# DNA topoisomerase 2 (top2a) in Danio rerio

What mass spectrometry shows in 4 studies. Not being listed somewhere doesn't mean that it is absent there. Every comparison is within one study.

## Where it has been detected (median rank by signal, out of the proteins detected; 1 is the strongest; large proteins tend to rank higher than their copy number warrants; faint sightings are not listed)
* sperm — #160 of 4700 (1 study)
* PAC2 cells — #600 of 6400 (1 study)
* embryo — #900 of 3800 (1 study)
* larval trunk — #3500 of 6800 (1 study)

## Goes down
* day 14 (stationary phase) vs day 8 (exponential phase) — zebrafish PAC2 embryonic cell line cultured cells — 3.6× (n=4)
* day 28 (late stationary phase) vs day 4 (early exponential phase) — zebrafish PAC2 embryonic cell line cultured cells — 5.7× (n=3)
* day 18 (early stationary phase) vs day 7 (mid-exponential phase) — zebrafish PAC2 embryonic cell line cultured cells — 4.9× (n=3)